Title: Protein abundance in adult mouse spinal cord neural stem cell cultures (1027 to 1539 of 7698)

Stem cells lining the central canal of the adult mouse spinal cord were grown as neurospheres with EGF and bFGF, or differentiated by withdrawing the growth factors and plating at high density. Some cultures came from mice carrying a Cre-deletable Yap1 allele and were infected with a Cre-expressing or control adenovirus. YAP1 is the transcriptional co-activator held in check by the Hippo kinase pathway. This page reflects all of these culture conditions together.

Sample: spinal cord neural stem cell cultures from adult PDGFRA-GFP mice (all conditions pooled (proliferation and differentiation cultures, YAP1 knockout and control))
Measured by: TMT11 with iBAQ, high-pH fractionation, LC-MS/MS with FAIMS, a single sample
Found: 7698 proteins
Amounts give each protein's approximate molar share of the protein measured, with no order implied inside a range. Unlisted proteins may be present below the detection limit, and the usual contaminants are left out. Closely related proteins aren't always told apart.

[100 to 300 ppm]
3-ketoacyl-CoA thiolase A, peroxisomal (Acaa1a/Acaa1b); Serine hydrolase BPHL (Bphl); Coiled-coil-helix-coiled-coil-helix domain-containing protein 2 (Chchd2); Dynactin subunit 3 (Dctn3); Thymidylate kinase (Dtymk); Eukaryotic translation initiation factor 3 subunit F (Eif3f); RNA-binding protein FXR1 (Fxr1); Glycerol-3-phosphate dehydrogenase [NAD(+)], cytoplasmic (Gpd1); Alanine aminotransferase 2 (Gpt2); General transcription factor II-I (Gtf2i); Vesicular integral-membrane protein VIP36 (Lman2); Mitotic spindle assembly checkpoint protein MAD2A (Mad2l1); Malectin (Mlec); Histone-binding protein RBBP4 (Rbbp4); Ubiquitin-conjugating enzyme E2 A (Ube2a); Protein yippee-like 5 (Ypel5).

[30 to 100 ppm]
Mth938 domain-containing protein (Aamdc); Angio-associated migratory cell protein (Aamp); Abl interactor 2 (Abi2); Acetyl-CoA carboxylase 1 (Acaca); Complex I assembly factor ACAD9, mitochondrial (Acad9); Short/branched chain specific acyl-CoA dehydrogenase, mitochondrial (Acadsb); Very long-chain specific acyl-CoA dehydrogenase, mitochondrial (Acadvl); Cytosolic acyl coenzyme A thioester hydrolase (Acot7); Fatty acid CoA ligase Acsl3 (Acsl3); Actin-like protein 6A (Actl6a); Alpha-actinin-1 (Actn1); Actin-related protein 2 (Actr2); Gamma-adducin (Add3); 2-aminoethanethiol dioxygenase (Ado); ADP-ribosylhydrolase ARH3 (Adprs); Proteasomal ubiquitin receptor ADRM1 (Adrm1); Adenylosuccinate lyase (Adsl); Allograft inflammatory factor 1-like (Aif1l); Apoptosis-inducing factor 1, mitochondrial (Aifm1); Aminoacyl tRNA synthase complex-interacting multifunctional protein 2 (Aimp2); Adenylate kinase isoenzyme 1 (Ak1); Adenylate kinase 4, mitochondrial (Ak4); Aflatoxin B1 aldehyde reductase member 2 (Akr7a2); Delta-aminolevulinic acid dehydratase (Alad); Aldehyde dehydrogenase family 3 member A2 (Aldh3a2); 4-trimethylaminobutyraldehyde dehydrogenase (Aldh9a1).
Alpha-1,3/1,6-mannosyltransferase ALG2 (Alg2); Annexin A1 (Anxa1); AP-1 complex subunit mu-1 (Ap1m1); Adipocyte plasma membrane-associated protein (Apmap); MICOS complex subunit Mic26 (Apoo); MICOS complex subunit Mic27 (Apool); ADP-ribosylation factor GTPase-activating protein 2 (Arfgap2); Arginine and glutamate-rich protein 1 (Arglu1); Rho GTPase-activating protein 1 (Arhgap1); Rho guanine nucleotide exchange factor 2 (Arhgef2); Armadillo repeat-containing protein 1 (Armc1); Actin-related protein 2/3 complex subunit 1A (Arpc1a); Arpin (Arpin); Outer mitochondrial transmembrane helix translocase (Atad1); Ubiquitin-like-conjugating enzyme ATG3 (Atg3); Cysteine protease ATG4B (Atg4b); Atlastin-2 (Atl2); Sodium/potassium-transporting ATPase subunit alpha-1 (Atp1a1); Plasma membrane calcium-transporting ATPase 1 (Atp2b1); ATPase inhibitor, mitochondrial (Atp5if1); V-type proton ATPase subunit S1 (Atp6ap1); V-type proton ATPase 116 kDa subunit a 1 (Atp6v0a1); V-type proton ATPase subunit d 1 (Atp6v0d1); Ataxin-2-like protein (Atxn2l); BPTF-associated chromatin complex component 1 (Bacc1); Large proline-rich protein BAG6 (Bag6).
Bcl-2 homologous antagonist/killer (Bak1); B-cell CLL/lymphoma 7 protein family member A (Bcl7a); D-beta-hydroxybutyrate dehydrogenase, mitochondrial (Bdh1); BET1 homolog (Bet1); Bleomycin hydrolase (Blmh); Flavin reductase (NADPH) (Blvrb); BolA-like protein 1 (Bola1); BRO1 domain-containing protein BROX (Brox); Basigin (Bsg); Complement component 1 Q subcomponent-binding protein, mitochondrial (C1qbp); Carbonic anhydrase 2 (Ca2); Multifunctional protein CAD (Cad); Caldesmon 1 (Cald1); Calcium/calmodulin-dependent protein kinase type II subunit beta (Camk2b); Adenylyl cyclase-associated protein 2 (Cap2); Histone-arginine methyltransferase CARM1 (Carm1); Chromobox protein homolog 3 (Cbx3); Chromobox protein homolog 5 (Cbx5); Coiled-coil domain-containing protein 124 (Ccdc124); Coiled-coil domain-containing protein 25 (Ccdc25); Copper chaperone for superoxide dismutase (Ccs); CDC42 small effector protein 1 (Cdc42se1); Cyclin-dependent kinase 1 (Cdk1); Cofilin-2 (Cfl2); Chromodomain-helicase-DNA-binding protein 4 (Chd4); Chitinase domain-containing protein 1 (Chid1).
Charged multivesicular body protein 1B2 (Chmp1b2/Chmp1b1); Charged multivesicular body protein 2a (Chmp2a); Charged multivesicular body protein 2b (Chmp2b); Charged multivesicular body protein 4b (Chmp4b); Charged multivesicular body protein 6 (Chmp6); Cold-inducible RNA-binding protein (Cirbp); CDGSH iron-sulfur domain-containing protein 2 (Cisd2); Cytoskeleton-associated protein 5 (Ckap5); H(+)/Cl(-) exchange transporter 7 (Clcn7); Protein CLEC16A (Clec16a); Methylosome subunit pICln (Clns1a); ATP-dependent Clp protease proteolytic subunit, mitochondrial (Clpp); CKLF-like MARVEL transmembrane domain-containing protein 5 (Cmtm5); CCR4-NOT transcription complex subunit 3 (Cnot3); CCR4-NOT transcription complex subunit 9 (Cnot9); Protein canopy homolog 3 (Cnpy3); Cytochrome c oxidase assembly factor 3 homolog, mitochondrial (Coa3); Coatomer subunit beta (Copb1); Coatomer subunit epsilon (Cope); Coatomer subunit gamma-1 (Copg1); COP9 signalosome complex subunit 2 (Cops2); Coronin-1B (Coro1b); Coronin-1C (Coro1c); Cytochrome c oxidase subunit 7A2-like, mitochondrial (Cox7a2l); Copine-1 (Cpne1); Cyclic AMP-responsive element-binding protein 1 (Creb1).
Crk-like protein (Crkl); Peroxisomal carnitine O-octanoyltransferase (Crot); Cysteine sulfinic acid decarboxylase (Csad); Casein kinase II subunit alpha (Csnk2a1); Cysteine and glycine-rich protein 1 (Csrp1); Cleavage stimulation factor subunit 2 (Cstf2); C-terminal-binding protein 2 (Ctbp2); Catenin alpha-1 (Ctnna1); Beta-catenin-like protein 1 (Ctnnbl1); Catenin delta-1 (Ctnnd1); Cullin-4B (Cul4b); Spliceosome-associated protein CWC15 homolog (Cwc15); Cytoplasmic FMR1-interacting protein 1 (Cyfip1); Cytochrome P450 CYP4F16 (Cyp4f16); CYFIP-related Rac1 interactor B (Cyrib); Death-associated protein kinase 1 (Dapk1); DDB1- and CUL4-associated factor 8 (Dcaf8); Serine/threonine-protein kinase DCLK1 (Dclk1); m7GpppX diphosphatase (Dcps); Dynactin subunit 6 (Dctn6); D-dopachrome decarboxylase (Ddt); Nucleolar RNA helicase 2 (Ddx21); Probable ATP-dependent RNA helicase DDX46 (Ddx46); Sphingolipid delta(4)-desaturase DES1 (Degs1); Dehydrogenase/reductase SDR family member 7B (Dhrs7b); ATP-dependent RNA helicase A (Dhx9).
DnaJ homolog subfamily B member 1 (Dnajb1); DnaJ homolog subfamily B member 11 (Dnajb11); DnaJ homolog subfamily C member 7 (Dnajc7); DnaJ homolog subfamily C member 9 (Dnajc9); Dynamin-1-like protein (Dnm1l); DNA (cytosine-5)-methyltransferase 1 (Dnmt1); Aspartyl aminopeptidase (Dnpep); Dipeptidyl peptidase 3 (Dpp3); Dihydropyrimidinase-related protein 5 (Dpysl5); 116 kDa U5 small nuclear ribonucleoprotein component (Eftud2); Epidermal growth factor receptor (Egfr); Eukaryotic translation initiation factor 1b (Eif1b); Eukaryotic translation initiation factor 2A (Eif2a); Eukaryotic translation initiation factor 3 subunit M (Eif3m); Eukaryotic translation initiation factor 4B (Eif4b); Eukaryotic translation initiation factor 4E (Eif4e); Eukaryotic translation initiation factor 4 gamma 2 (Eif4g2); Eukaryotic translation initiation factor 6 (Eif6); Very long chain fatty acid elongase 5 (Elovl5); Elongator complex protein 2 (Elp2); Epsin-2 (Epn2); Erlin-2 (Erlin2); Electron transfer flavoprotein-ubiquinone oxidoreductase, mitochondrial (Etfdh); Acyl-CoA (8-3)-desaturase (Fads1); Acyl-CoA 6-desaturase (Fads2); Protein FAM136A (Fam136a).
Protein FAM168A (Fam168a); Protein FAM3C (Fam3c); Fatty acyl-CoA reductase 1 (Far1); rRNA 2'-O-methyltransferase fibrillarin (Fbl); F-box only protein 2 (Fbxo2); Four and a half LIM domains protein 1 (Fhl1); Four and a half LIM domains protein 3 (Fhl3); Mitochondrial fission 1 protein (Fis1); Peptidyl-prolyl cis-trans isomerase FKBP5 (Fkbp5); Peptidyl-prolyl cis-trans isomerase FKBP8 (Fkbp8); Protein farnesyltransferase/geranylgeranyltransferase type-1 subunit alpha (Fnta); Fascin (Fscn1); Ferritin light chain 1 (Ftl1); Alpha-ketoglutarate-dependent dioxygenase FTO (Fto); Tyrosine-protein kinase Fyn (Fyn); Gamma-aminobutyric acid receptor-associated protein-like 2 (Gabarapl2); Polypeptide N-acetylgalactosaminyltransferase 2 (Galnt2); Neuromodulin (Gap43); Glutamate--cysteine ligase regulatory subunit (Gclm); Stalled ribosome sensor GCN1 (Gcn1); Elongation factor G, mitochondrial (Gfm1); GDP-L-fucose synthase (Gfus); Growth hormone-inducible transmembrane protein (Ghitm); Beta-galactosidase (Glb1); Glyoxalase domain-containing protein 4 (Glod4); Glutaredoxin-1 (Glrx).
GMP synthase [glutamine-hydrolyzing] (Gmps); Guanine nucleotide-binding protein subunit alpha-11 (Gna11); Guanine nucleotide-binding protein subunit alpha-13 (Gna13); Guanine nucleotide-binding protein G(i) subunit alpha-3 (Gnai3); Guanine nucleotide-binding protein G(I)/G(S)/G(T) subunit beta-2 (Gnb2); Glucosamine-6-phosphate deaminase 1 (Gnpda1); Vesicle transport protein GOT1B (Golt1b); Glycerol-3-phosphate dehydrogenase 1-like protein (Gpd1l); Glycerol-3-phosphate dehydrogenase, mitochondrial (Gpd2); Gephyrin (Gphn); Growth factor receptor-bound protein 2 (Grb2); Glycogen synthase kinase-3 beta (Gsk3b); Glutathione reductase, mitochondrial (Gsr); Glutathione S-transferase theta-1 (Gstt1); Transcription initiation factor IIA subunit 2 (Gtf2a2/Ankrd11); Glycogenin-1 (Gyg1); Histone H3.3 (H3-3a/H3-5); Very-long-chain (3R)-3-hydroxyacyl-CoA dehydratase 2 (Hacd2); Host cell factor 1 (Hcfc1); Histone deacetylase 1 (Hdac1); Histone deacetylase 2 (Hdac2); Hepatic and glial cell adhesion molecule (Hepacam); Protein HEXIM1 (Hexim1); Hepatocyte growth factor-regulated tyrosine kinase substrate (Hgs); 3-hydroxyisobutyryl-CoA hydrolase, mitochondrial (Hibch); Hydroxymethylglutaryl-CoA lyase, mitochondrial (Hmgcl).
Heterogeneous nuclear ribonucleoprotein H (Hnrnph1); Heterogeneous nuclear ribonucleoprotein H2 (Hnrnph2); Heterogeneous nuclear ribonucleoprotein U-like protein 2 (Hnrnpul2); Hippocalcin-like protein 1 (Hpcal1); Heat shock protein 105 kDa (Hsph1); Huntingtin-interacting protein K (Hypk); Insulin-degrading enzyme (Ide); Insulin-like growth factor-binding protein 5 (Igfbp5); Inositol monophosphatase 2 (Impa2); Importin-4 (Ipo4); Integrin alpha-5 (Itga5); Integrin alpha-V (Itgav); Inosine triphosphate pyrophosphatase (Itpa); Kinesin-like protein KIF2A (Kif2a); Kinesin-1 heavy chain (Kif5b); Kinesin light chain 1 (Klc1); Importin subunit alpha-3 (Kpna4); GTPase KRas (Kras); Ragulator complex protein LAMTOR2 (Lamtor2); DNA ligase 1 (Lig1); Prelamin-A/C (Lmna); Lon protease homolog, mitochondrial (Lonp1); Lysophosphatidylcholine acyltransferase 1 (Lpcat1); Leucine-rich repeat-containing protein 47 (Lrrc47); U6 snRNA-associated Sm-like protein LSm2 (Lsm2); U6 snRNA-associated Sm-like protein LSm4 (Lsm4).
U6 snRNA-associated Sm-like protein LSm8 (Lsm8); Putative RNA-binding protein Luc7-like 2 (Luc7l2); Acyl-protein thioesterase 1 (Lypla1); Melanoma-associated antigen D1 (Maged2); Dolichyl-diphosphooligosaccharide--protein glycosyltransferase subunit MAGT1 (Magt1); Amine oxidase [flavin-containing] A (Maoa); Microtubule-associated protein 1S (Map1s); Microtubule-associated protein 4 (Map4); Mitogen-activated protein kinase kinase kinase kinase 4 (Map4k4); Methionine adenosyltransferase 2 subunit beta (Mat2b); Muscleblind-like protein 2 (Mbnl2); Multiple coagulation factor deficiency protein 2 homolog (Mcfd2); DNA replication licensing factor MCM2 (Mcm2); Magnesium-dependent phosphatase 1 (Mdp1); Microsomal glutathione S-transferase 1 (Mgst1); Protein MIX23 (Mix23); Mitochondrial pyruvate carrier 2 (Mpc2); Mannose-6-phosphate isomerase (Mpi); Large ribosomal subunit protein uL14m (Mrpl14); Large ribosomal subunit protein uL18m (Mrpl18); Large ribosomal subunit protein uL24m (Mrpl24); Large ribosomal subunit protein bL33m (Mrpl33); Small ribosomal subunit protein uS11m (Mrps11); Small ribosomal subunit protein mS22 (Mrps22); Small ribosomal subunit protein mS34 (Mrps34); DNA mismatch repair protein Msh2 (Msh2).
Methylsterol monooxygenase 1 (Msmo1); Mitochondrial peptide methionine sulfoxide reductase (Msra); Metastasis-associated protein MTA2 (Mta2); Mitochondrial carrier homolog 1 (Mtch1); Protein LYRIC (Mtdh); Metaxin-1 (Mtx1); Metaxin-2 (Mtx2); Mevalonate kinase (Mvk); Unconventional myosin-Va (Myo5a); N-alpha-acetyltransferase 10 (Naa10); NAD(P)H-hydrate epimerase (Naxe); Condensin complex subunit 1 (Ncapd2); Nuclear cap-binding protein subunit 2 (Ncbp2); Nck-associated protein 1 (Nckap1); NADH dehydrogenase [ubiquinone] 1 alpha subcomplex subunit 10, mitochondrial (Ndufa10); NADH dehydrogenase [ubiquinone] 1 alpha subcomplex subunit 3 (Ndufa3); NADH dehydrogenase [ubiquinone] 1 alpha subcomplex subunit 9, mitochondrial (Ndufa9); NADH dehydrogenase [ubiquinone] 1 alpha subcomplex assembly factor 2 (Ndufaf2); NADH dehydrogenase [ubiquinone] 1 beta subcomplex subunit 5, mitochondrial (Ndufb5); NADH dehydrogenase [ubiquinone] iron-sulfur protein 5 (Ndufs5); Adaptin ear-binding coat-associated protein 1 (Necap1); E3 ubiquitin-protein ligase NEDD4 (Nedd4); E3 ubiquitin-protein ligase NEDD4-like (Nedd4l); Neudesin (Nenf); Nuclear factor 1 A-type (Nfia); Protein NipSnap homolog 2 (Nipsnap2).
Omega-amidase NIT2 (Nit2); Nucleoside diphosphate kinase A (Nme1); NmrA-like family domain-containing protein 1 (Nmral1); H/ACA ribonucleoprotein complex subunit 3 (Nop10); Nucleolar protein 56 (Nop56); Neuronal pentraxin-1 (Nptx1); GTPase NRas (Nras); Vesicle-fusing ATPase (Nsf); RNA cytosine C(5)-methyltransferase NSUN2 (Nsun2); 5'-nucleotidase domain containing 2 (Nt5dc2); Diphosphoinositol polyphosphate phosphohydrolase 3-beta (Nudt11/Nudt10); Diphosphoinositol polyphosphate phosphohydrolase 2 (Nudt4); ADP-sugar pyrophosphatase (Nudt5); Nuclear mitotic apparatus protein 1 (Numa1); Nucleoporin p58/p45 (Nup58); Polyadenylate-binding protein (Pabpc4); Protein kinase C and casein kinase substrate in neurons protein 2 (Pacsin2); Platelet-activating factor acetylhydrolase IB subunit alpha2 (Pafah1b2); Platelet-activating factor acetylhydrolase IB subunit alpha1 (Pafah1b3); Polyadenylate-binding protein-interacting protein 2 (Paip2); p21-activated protein kinase-interacting protein 1 (Pak1ip1); Mitochondrial import inner membrane translocase subunit TIM16 (Pam16); Poly [ADP-ribose] polymerase 1 (Parp1); Alpha-parvin (Parva); Pyruvate carboxylase, mitochondrial (Pc); Poly(rC)-binding protein 2 (Pcbp2).
Protein-L-isoaspartate(D-aspartate) O-methyltransferase (Pcmt1); Prenylcysteine oxidase 1-like (Pcyox1l); Programmed cell death protein 10 (Pdcd10); Phosducin-like protein 3 (Pdcl3); Astrocytic phosphoprotein PEA-15 (Pea15); Peflin (Pef1); Peroxisomal membrane protein PEX14 (Pex14); Prefoldin subunit 1 (Pfdn1); Prefoldin subunit 6 (Pfdn6); Glycerol-3-phosphate phosphatase (Pgp); Pyroglutamyl-peptidase 1 (Pgpep1); Pleckstrin homology-like domain family A member 3 (Phlda3); 14 kDa phosphohistidine phosphatase (Phpt1); Phytanoyl-CoA hydroxylase-interacting protein-like (Phyhipl); Phosphatidylinositol-binding clathrin assembly protein (Picalm); Peptidyl-prolyl cis-trans isomerase NIMA-interacting 1 (Pin1); Peroxisomal sarcosine oxidase (Pipox); Phosphatidylinositol transfer protein beta isoform (Pitpnb); Putative phospholipase B-like 2 (Plbd2); Multifunctional procollagen lysine hydroxylase and glycosyltransferase LH3 (Plod3); Phospholipid phosphatase 3 (Plpp3); Plastin-3 (Pls3); Purine nucleoside phosphorylase (Pnp); Ribonuclease P protein subunit p20 (Pop7); NADPH--cytochrome P450 reductase (Por); Protein phosphatase 1G (Ppm1g).
Serine/threonine-protein phosphatase PP1-beta catalytic subunit (Ppp1cb); Serine/threonine-protein phosphatase 5 (Ppp5c); Serine/threonine-protein phosphatase 6 catalytic subunit (Ppp6c); Lysosomal Pro-X carboxypeptidase (Prcp); 5'-AMP-activated protein kinase subunit beta-1 (Prkab1); Major prion protein (Prnp); Pre-mRNA-processing factor 40 homolog A (Prpf40a); Phosphoribosyl pyrophosphate synthase-associated protein 2 (Prpsap2); PC4 and SFRS1-interacting protein (Psip1); Proteasome subunit beta type-1 (Psmb1); 26S proteasome non-ATPase regulatory subunit 10 (Psmd10); 26S proteasome non-ATPase regulatory subunit 4 (Psmd4); 26S proteasome non-ATPase regulatory subunit 5 (Psmd5); 26S proteasome non-ATPase regulatory subunit 7 (Psmd7); Proteasome assembly chaperone 1 (Psmg1); Proteasome assembly chaperone 2 (Psmg2); Proteasome assembly chaperone 4 (Psmg4); Prothymosin alpha (Ptma); Tyrosine-protein phosphatase non-receptor type 11 (Ptpn11); Pituitary tumor-transforming gene 1 protein-interacting protein (Pttg1ip); Partner of Y14 and mago (Pym1); UPF0729 protein C18orf32 homolog (Q91WE4); Glutamine--tRNA ligase (Qars1); Ras-related protein Rab-12 (Rab12); Ras-related protein Rab-35 (Rab35); Ras-related protein Rab-3A (Rab3a).
Ras-related protein Rab-8B (Rab8b); Ras-related protein Rab-9A (Rab9a); Rab-like protein 3 (Rabl3); Ras-related protein Ral-A (Rala); Rap1 GTPase-activating protein 1 (Rap1gap); Serine hydrolase RBBP9 (Rbbp9); RNA-binding protein 8A (Rbm8a); Reticulocalbin-2 (Rcn2); Receptor expression-enhancing protein 5 (Reep5); Oligoribonuclease, mitochondrial (Rexo2); Replication factor C subunit 2 (Rfc2); Mitochondrial Rho GTPase 1 (Rhot1); Ribonuclease H2 subunit B (Rnaseh2b); Aminopeptidase B (Rnpep); Large ribosomal subunit protein eL43 (Rpl37a); Ras suppressor protein 1 (Rsu1); Rotatin (Rttn); RuvB-like 1 (Ruvbl1); Protein S100-A10 (S100a10); Protein S100-A13 (S100a13); Protein S100-A4 (S100a4); Phosphatidylinositol-3-phosphatase SAC1 (Sacm1l); Histone deacetylase complex subunit SAP18 (Sap18); Small COPII coat GTPase SAR1A (Sar1a); Spliceosome associated factor 3, U4/U6 recycling protein (Sart3); Lysosome membrane protein 2 (Scarb2).
Saccharopine dehydrogenase-like oxidoreductase (Sccpdh); Protein SEC13 homolog (Sec13); Protein transport protein Sec31A (Sec31a); Protein transport protein Sec61 subunit gamma (Sec61g); Translocation protein SEC62 (Sec62); Splicing factor 3A subunit 2 (Sf3a2); Splicing factor 3B subunit 2 (Sf3b2); Splicing factor 3B subunit 6 (Sf3b6); Endophilin-A2 (Sh3gl1); Excitatory amino acid transporter 1 (Slc1a3); Tricarboxylate transport protein, mitochondrial (Slc25a1); Mitochondrial carnitine/acylcarnitine carrier protein (Slc25a20); Mitochondrial adenyl nucleotide antiporter SLC25A25 (Slc25a25); Sodium-coupled neutral amino acid symporter 1 (Slc38a1); Sodium-coupled neutral amino acid transporter 3 (Slc38a3); Electrogenic sodium bicarbonate cotransporter 1 (Slc4a4); Mothers against decapentaplegic homolog 5 (Smad5/Smad1); Structural maintenance of chromosomes protein 1A (Smc1a); Structural maintenance of chromosomes protein 2 (Smc2); WD40 repeat-containing protein SMU1 (Smu1); U4/U6.U5 small nuclear ribonucleoprotein 27 kDa protein (Snrnp27); U2 small nuclear ribonucleoprotein B'' (Snrpb2); U1 small nuclear ribonucleoprotein C (Snrpc); NHP2-like protein 1 (Snu13); Sorting nexin-1 (Snx1); Sorting nexin-12 (Snx12).
Sorting nexin-27 (Snx27); Sorting nexin-5 (Snx5); Sorbitol dehydrogenase (Sord); Signal peptidase complex subunit 3 (Spcs3); Spondin-1 (Spon1); Sequestosome-1 (Sqstm1); Signal recognition particle subunit SRP54 (Srp54); Signal recognition particle subunit SRP72 (Srp72); Signal recognition particle receptor subunit beta (Srprb); Serine/arginine-rich splicing factor 4 (Srsf4); Single-stranded DNA-binding protein, mitochondrial (Ssbp1); Stomatin (Stom); E3 ubiquitin-protein ligase CHIP (Stub1); Extracellular sulfatase Sulf-2 (Sulf2); Small ubiquitin-related modifier 1 (Sumo1); Synaptogyrin-2 (Syngr2); Synaptoporin (Synpr); Threonine--tRNA ligase 1, cytoplasmic (Tars1); Transcription elongation regulator 1 (Tcerg1); Transcription factor A, mitochondrial (Tfam); Transferrin receptor protein 1 (Tfrc); Thimet oligopeptidase (Thop1); Thyroid hormone receptor-associated protein 3 (Thrap3); Mitochondrial import inner membrane translocase subunit Tim13 (Timm13); Mitochondrial import inner membrane translocase subunit Tim17-B (Timm17b); Mitochondrial import inner membrane translocase subunit Tim8 B (Timm8b).
Mitochondrial import inner membrane translocase subunit Tim9 (Timm9); Talin-1 (Tln1); Transmembrane 9 superfamily member 3 (Tm9sf3); Calcium load-activated calcium channel (Tmco1); Protein kish-B (Tmem167b); Mechanosensitive cation channel TMEM63B (Tmem63b); Tenascin (Tnc); Mitochondrial import receptor subunit TOM20 homolog (Tomm20); Mitochondrial import receptor subunit TOM22 homolog (Tomm22); Mitochondrial import receptor subunit TOM34 (Tomm34); Mitochondrial import receptor subunit TOM40 homolog (Tomm40); Tropomyosin alpha-1 chain (Tpm1); Translocating chain-associated membrane protein 1 (Tram1); Telomerase RNA component interacting RNase (Trir); Multifunctional methyltransferase subunit TRM112-like protein (Trmt112); Tumor susceptibility gene 101 protein (Tsg101); Tetraspanin-3 (Tspan3); Pre-rRNA-processing protein TSR2 homolog (Tsr2); Tubulin beta-3 chain (Tubb3); Tubulin beta-6 chain (Tubb6); Twinfilin-1 (Twf1); Thioredoxin, mitochondrial (Txn2); Thioredoxin domain-containing protein 5 (Txndc5); Thioredoxin reductase 1, cytoplasmic (Txnrd1); NEDD8-activating enzyme E1 catalytic subunit (Uba3); Ubiquitin-associated protein 2-like (Ubap2l).
Ubiquitin-conjugating enzyme E2 E1 (Ube2e1); Ubiquitin-conjugating enzyme E2 Z (Ube2z); Ubiquitin-protein ligase E3A (Ube3a); Ubiquitin-like domain-containing CTD phosphatase 1 (Ublcp1); Ubiquilin-1 (Ubqln1); Putative E3 ubiquitin-protein ligase UBR7 (Ubr7); UBX domain-containing protein 1 (Ubxn1); Ubiquitin carboxyl-terminal hydrolase isozyme L3 (Uchl3); Ubiquitin recognition factor in ER-associated degradation protein 1 (Ufd1); UDP-glucose:glycoprotein glucosyltransferase 1 (Uggt1); Protein unc-119 homolog B (Unc119b); RING finger protein unkempt homolog (Unk); Regulator of nonsense transcripts 1 (Upf1); Upstream stimulatory factor 1 (Usf1); General vesicular transport factor p115 (Uso1); Ubiquitin carboxyl-terminal hydrolase 5 (Usp5); Vesicle-associated membrane protein 7 (Vamp7); Synaptic vesicle membrane protein VAT-1 homolog (Vat1); Prefoldin subunit 3 (Vbp1); Vacuolar protein-sorting-associated protein 25 (Vps25); Vacuolar protein sorting-associated protein 35 (Vps35); Vacuolar protein sorting-associated protein 4B (Vps4b); Vacuolar protein sorting-associated protein VTA1 homolog (Vta1); von Willebrand factor A domain-containing protein 5A (Vwa5a); Tryptophan--tRNA ligase, cytoplasmic (Wars1); Methylosome protein WDR77 (Wdr77).
Protein YIPF5 (Yipf5); Zinc finger protein 706 (Znf706); Zinc finger Ran-binding domain-containing protein 2 (Zranb2).